# Uncharacterized protein (Apol11a), Rattus norvegicus

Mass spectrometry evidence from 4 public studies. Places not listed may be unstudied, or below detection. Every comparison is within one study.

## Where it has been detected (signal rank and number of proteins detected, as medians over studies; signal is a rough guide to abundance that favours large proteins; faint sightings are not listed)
heart  no. 1900 of 5700 (2 studies, 1300 to 2600)
glomerulus  no. 2500 of 6200 (1 study)
heart left ventricle  no. 2100 of 3400 (1 study)

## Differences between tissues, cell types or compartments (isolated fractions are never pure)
Rattus norvegicus; tubules vs glomeruli, after ex vivo perifusion: 5.2× lower (n=3)